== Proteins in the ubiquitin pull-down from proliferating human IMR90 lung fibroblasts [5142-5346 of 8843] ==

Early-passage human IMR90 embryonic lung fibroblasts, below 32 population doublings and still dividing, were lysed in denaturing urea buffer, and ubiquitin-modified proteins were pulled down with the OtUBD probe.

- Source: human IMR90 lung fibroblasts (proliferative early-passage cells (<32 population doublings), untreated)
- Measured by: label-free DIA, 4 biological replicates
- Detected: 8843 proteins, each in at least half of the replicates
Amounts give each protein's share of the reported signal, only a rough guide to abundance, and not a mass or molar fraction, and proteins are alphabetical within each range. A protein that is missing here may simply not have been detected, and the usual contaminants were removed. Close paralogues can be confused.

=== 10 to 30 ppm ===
- AGPAT3 (1-acyl-sn-glycerol-3-phosphate acyltransferase gamma)
- ATP11B (Phospholipid-transporting ATPase IF)
- BLOC1S5 (Biogenesis of lysosome-related organelles complex 1 subunit 5)
- BRD2 (Bromodomain-containing protein 2)
- CARD16 (Caspase recruitment domain-containing protein 16)
- CARNMT1 (Carnosine N-methyltransferase)
- CEP97 (Centrosomal protein of 97 kDa)
- CFAP97 (Cilia- and flagella-associated protein 97)
- COL16A1 (Collagen alpha-1(XVI) chain)
- COLGALT2 (Procollagen galactosyltransferase 2)
- CREBBP (CREB-binding protein)
- CRMP1 (Dihydropyrimidinase-related protein 1)
- CTDNEP1 (CTD nuclear envelope phosphatase 1)
- CTDSPL2 (CTD small phosphatase-like protein 2)
- CXorf38 (Uncharacterized protein CXorf38)
- DCUN1D3 (DCN1-like protein 3)
- DDHD2 (Triacylglycerol hydrolase DDHD2)
- DESI1 (Desumoylating isopeptidase 1)
- DKK3 (Dickkopf-related protein 3)
- DOLPP1 (Dolichyldiphosphatase 1)
- DSEL (Dermatan-sulfate epimerase-like protein)
- DYM (Dymeclin)
- DYNC2H1 (Cytoplasmic dynein 2 heavy chain 1)
- DYNC2LI1 (Cytoplasmic dynein 2 light intermediate chain 1)
- E9PCH4 (Rap guanine nucleotide exchange factor 6)
- ELL2 (RNA polymerase II elongation factor ELL2)
- EP300 (Histone acetyltransferase p300)
- ESF1 (ESF1 homolog)
- ETS1 (Protein C-ets-1)
- FADD (FAS-associated death domain protein)
- FAM120C (Constitutive coactivator of PPAR-gamma-like protein 2)
- FAM210A (Protein FAM210A)
- FBLN1 (Fibulin-1)
- FBXO6 (F-box only protein 6)
- FCF1 (rRNA-processing protein FCF1 homolog)
- FHIP2B (FHF complex subunit HOOK-interacting protein 2B)
- FLAD1 (FAD synthase)
- FOSL2 (Fos-related antigen 2)
- FUNDC2 (FUN14 domain-containing protein 2)
- GALK2 (N-acetylgalactosamine kinase)
- GCFC2 (Intron Large complex component GCFC2)
- GPR89A/GPR89B (Golgi pH regulator A)
- GSDMD (Gasdermin-D)
- HLTF (Helicase-like transcription factor)
- HMCES (Abasic site processing protein HMCES)
- IGSF8 (Immunoglobulin superfamily member 8)
- IQCJ-SCHIP1 (IQCJ-SCHIP1 readthrough transcript protein)
- ITGA4 (Integrin alpha-4)
- JMJD1C (Probable JmjC domain-containing histone demethylation protein 2C)
- KCTD20 (BTB/POZ domain-containing protein KCTD20)
- KIF13A (Kinesin-like protein KIF13A)
- L2HGDH (L-2-hydroxyglutarate dehydrogenase, mitochondrial)
- LGMN (Legumain)
- LHFPL6 (LHFPL tetraspan subfamily member 6 protein)
- LIX1L (LIX1-like protein)
- LRIG1 (Leucine-rich repeats and immunoglobulin-like domains protein 1)
- LRRC7 (Leucine rich repeat containing 7)
- LYSMD1 (LysM and putative peptidoglycan-binding domain-containing protein 1)
- MACO1 (Macoilin)
- MEAF6 (Chromatin modification-related protein MEAF6)
- MED24 (Mediator of RNA polymerase II transcription subunit 24)
- MED27 (Mediator of RNA polymerase II transcription subunit 27)
- METTL16 (RNA N(6)-adenosine-methyltransferase METTL16)
- MGRN1 (E3 ubiquitin-protein ligase MGRN1)
- Mgu (Uroporphyrinogen-III synthase)
- MIB1 (E3 ubiquitin-protein ligase MIB1)
- MLLT1 (Protein ENL)
- MME (Neprilysin)
- MRPL42 (Large ribosomal subunit protein mL42)
- MSH3 (DNA mismatch repair protein Msh3)
- MTA3 (Metastasis-associated protein MTA3)
- MTG1 (Mitochondrial ribosome-associated GTPase 1)
- NAA30 (N-alpha-acetyltransferase 30)
- NARS2 (Asparaginyl-tRNA synthetase)
- NAT14 (Probable N-acetyltransferase 14)
- NAV1 (Neuron navigator 1)
- NBEAL1 (Neurobeachin-like protein 1)
- NDUFA3 (NADH dehydrogenase [ubiquinone] 1 alpha subcomplex subunit 3)
- NEDD4L (E3 ubiquitin-protein ligase NEDD4-like)
- NFKBIE (NF-kappa-B inhibitor epsilon)
- NPTX1 (Neuronal pentraxin-1)
- NRF1 (Nuclear respiratory factor 1)
- NSMCE1 (Non-structural maintenance of chromosomes element 1 homolog)
- PALS2 (Protein PALS2)
- PDCD1LG2 (Programmed cell death 1 ligand 2)
- PDXP (Chronophin)
- PEX1 (Peroxisomal ATPase PEX1)
- PGGT1B (Geranylgeranyl transferase type-1 subunit beta)
- PGM5 (Phosphoglucomutase-like protein 5)
- PHKB (Phosphorylase b kinase regulatory subunit beta)
- PNPLA8 (Calcium-independent phospholipase A2-gamma)
- POLB (DNA polymerase beta)
- PPIP5K2 (Inositol hexakisphosphate and diphosphoinositol-pentakisphosphate kinase)
- PPP1R2 (Protein phosphatase inhibitor 2)
- PPP2R2D (Serine/threonine-protein phosphatase 2A 55 kDa regulatory subunit B delta isoform)
- PPP4R2 (Serine/threonine-protein phosphatase 4 regulatory subunit 2)
- PRAG1 (Inactive tyrosine-protein kinase PRAG1)
- PTPRK (Receptor-type tyrosine-protein phosphatase kappa)
- QNG1 (Queuosine 5'-phosphate N-glycosylase/hydrolase)
- QRSL1 (Glutamyl-tRNA(Gln) amidotransferase subunit A, mitochondrial)
- RABL2B (Rab-like protein 2B)
- RBM34 (RNA-binding protein 34)
- REEP6 (Receptor expression-enhancing protein 6)
- RELN (Reelin)
- RGP1 (RAB6A-GEF complex partner protein 2)
- RPRD1A (Regulation of nuclear pre-mRNA domain-containing protein 1A)
- RPRD2 (Regulation of nuclear pre-mRNA domain-containing protein 2)
- RTN2 (Reticulon-2)
- SELENOS (Selenoprotein S)
- SIN3B (Paired amphipathic helix protein Sin3b)
- SLC30A6 (Zinc transporter 6)
- SLC41A3 (Solute carrier family 41 member 3)
- SLC43A3 (Equilibrative nucleobase transporter 1)
- SLC7A14 (Solute carrier family 7 member 14)
- SNX30 (Sorting nexin-30)
- SNX33 (Sorting nexin-33)
- SPHK1 (Sphingosine kinase 1)
- SPRY2 (Protein sprouty homolog 2)
- STARD7 (StAR-related lipid transfer protein 7, mitochondrial)
- STMN3 (Stathmin-3)
- SV2A (Synaptic vesicle glycoprotein 2A)
- TAF2 (Transcription initiation factor TFIID subunit 2)
- TAGLN3 (Transgelin-3)
- TASOR (Protein TASOR)
- TCF12 (Transcription factor 12)
- TCP11L1 (T-complex protein 11-like protein 1)
- TEX264 (Testis-expressed protein 264)
- TIMM21 (Mitochondrial import inner membrane translocase subunit Tim21)
- TMEM147 (BOS complex subunit TMEM147)
- TMEM19 (Transmembrane protein 19)
- TOE1 (Target of EGR1 protein 1)
- TRIM33 (E3 ubiquitin-protein ligase TRIM33)
- TRMT11 (tRNA (guanine(10)-N(2))-methyltransferase TRMT11)
- TSR3 (18S rRNA aminocarboxypropyltransferase)
- TTL (Tubulin--tyrosine ligase)
- UXS1 (UDP-glucuronic acid decarboxylase 1)
- VCAN (Versican core protein)
- VPS36 (Vacuolar protein-sorting-associated protein 36)
- WBP4 (WW domain-binding protein 4)
- WDFY3 (WD repeat and FYVE domain-containing protein 3)
- WDR70 (WD repeat-containing protein 70)
- WIPF1 (WAS/WASL-interacting protein family member 1)
- YES1 (Tyrosine-protein kinase Yes)
- ZFAND2B (AN1-type zinc finger protein 2B)
- ZNF384 (Zinc finger protein 384)
- ZNF512 (Zinc finger protein 512)

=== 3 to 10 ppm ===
- ABRAXAS2 (BRISC complex subunit Abraxas 2)
- ANKRD27 (Ankyrin repeat domain-containing protein 27)
- AP4S1 (AP-4 complex subunit sigma-1)
- ARHGAP10 (Rho GTPase-activating protein 10)
- ATF7IP (Activating transcription factor 7-interacting protein 1)
- BIRC2 (Baculoviral IAP repeat-containing protein 2)
- BUD23 (18S rRNA (guanine-N(7))-methyltransferase)
- CASP7 (Caspase-7)
- CC2D1A (Coiled-coil and C2 domain-containing protein 1A)
- CDR2L (Cerebellar degeneration-related protein 2-like)
- COQ8A (Atypical kinase COQ8A, mitochondrial)
- CYTH3 (Cytohesin-3)
- DCTN5 (Dynactin subunit 5)
- DDX55 (ATP-dependent RNA helicase DDX55)
- DENND6A (Protein DENND6A)
- FAM107B (Protein FAM107B)
- FBXO3 (F-box only protein 3)
- FGD1 (FYVE, RhoGEF and PH domain-containing protein 1)
- FHIP1B (FHF complex subunit HOOK-interacting protein 1B)
- HACL1 (2-hydroxyacyl-CoA lyase 1)
- IFT74 (Intraflagellar transport protein 74 homolog)
- KATNA1 (Katanin p60 ATPase-containing subunit A1)
- KCTD9 (BTB/POZ domain-containing protein KCTD9)
- KIF16B (Kinesin-like protein KIF16B)
- MAZ (Myc-associated zinc finger protein)
- MEIS1 (Homeobox protein Meis1)
- MELK (Maternal embryonic leucine zipper kinase)
- MMP1 (Interstitial collagenase)
- NABP1 (SOSS complex subunit B2)
- NGDN (Neuroguidin)
- NMI (N-myc-interactor)
- NOMO2 (BOS complex subunit NOMO2)
- NSD1 (Histone-lysine N-methyltransferase, H3 lysine-36 specific)
- NUS1 (Dehydrodolichyl diphosphate synthase complex subunit NUS1)
- ORC4 (Origin recognition complex subunit 4)
- PCLAF (PCNA-associated factor)
- PLCD1 (1-phosphatidylinositol 4,5-bisphosphate phosphodiesterase delta-1)
- PRC1 (Protein regulator of cytokinesis 1)
- PRIM2 (DNA primase large subunit)
- PRMT7 (Protein arginine N-methyltransferase 7)
- PTPRS (Receptor-type tyrosine-protein phosphatase S)
- RAB2B (Ras-related protein Rab-2B)
- RALGAPA1 (Ral GTPase activating protein catalytic subunit alpha 1)
- RALGPS2 (Ras-specific guanine nucleotide-releasing factor RalGPS2)
- RHBDD2 (Rhomboid domain-containing protein 2)
- SAAL1 (Protein SAAL1)
- SARM1 (NAD(+) hydrolase SARM1)
- SCARA3 (Scavenger receptor class A member 3)
- SETD1A (Histone-lysine N-methyltransferase SETD1A)
- SLC19A1 (Reduced folate transporter)
- SLC35A1 (CMP-sialic acid transporter)
- TGFBRAP1 (Transforming growth factor-beta receptor-associated protein 1)
- TMEM259 (Membralin)
- TUT1 (Speckle targeted PIP5K1A-regulated poly(A) polymerase)
- UHRF2 (E3 ubiquitin-protein ligase UHRF2)
- WTAP (Pre-mRNA-splicing regulator WTAP)
- XPR1 (Solute carrier family 53 member 1)
- ZNG1B (Zinc-regulated GTPase metalloprotein activator 1B)
- ZYG11B (Protein zyg-11 homolog B)